# CDH13 (Cadherin-13) in Macaca mulatta

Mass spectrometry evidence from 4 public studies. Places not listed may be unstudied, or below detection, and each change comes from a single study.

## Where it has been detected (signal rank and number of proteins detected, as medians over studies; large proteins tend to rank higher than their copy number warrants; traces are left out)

- heart  no. 370 of 3300 (1 study)
- frontal pole  no. 680 of 6000 (1 study)
- skin of back  no. 650 of 5300 (1 study)
- facial skin  no. 600 of 3400 (1 study)
- supramarginal gyrus  no. 890 of 6200 (1 study)
- femoral artery  no. 690 of 3500 (1 study)
- superior temporal gyrus  no. 920 of 6000 (1 study)
- skeletal muscle  no. 540 of 2000 (1 study)
- cerebrospinal fluid  no. 330 of 750 (1 study)
- aortic arch  no. 910 of 4800 (1 study)
- ovary  no. 940 of 4400 (1 study)
- hippocampus  no. 1100 of 5800 (1 study)
- uterus  no. 1200 of 4800 (1 study)
- entorhinal cortex  no. 610 of 1300 (1 study)
- cecum  no. 1400 of 6500 (1 study)
- hypothalamus  no. 1400 of 6100 (1 study)
- femoral vein  no. 1100 of 3300 (1 study)
- dorsolateral prefrontal cortex  no. 610 of 1100 (1 study)
- stomach  no. 1500 of 6600 (1 study)
- ileocecum  no. 1400 of 5300 (1 study)
- carotid artery  no. 1500 of 4500 (1 study)
- lung  no. 1800 of 6200 (1 study)
- primary visual cortex  no. 850 of 1200 (1 study)
- fallopian tube  no. 2100 of 6400 (1 study)
- duodenum  no. 2100 of 5900 (1 study)
- thyroid gland  no. 2000 of 5000 (1 study)
- spleen  no. 2600 of 6400 (1 study)
- adrenal gland  no. 3300 of 7100 (1 study)
- thymus  no. 3400 of 6800 (1 study)
- pituitary gland  no. 4700 of 7200 (1 study)

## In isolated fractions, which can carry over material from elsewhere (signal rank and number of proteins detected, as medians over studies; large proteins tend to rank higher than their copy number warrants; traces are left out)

- amniotic fluid, depleted of abundant proteins  no. 220 of 1300 (1 study)

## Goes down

- albumin-depleted amniotic fluid from pregnant rhesus macaques | gestation day 110 vs day 85 | 1.3-fold (n=7)
- albumin-depleted amniotic fluid from pregnant rhesus macaques | gestation day 135 vs day 85 | 1.5-fold (n=7)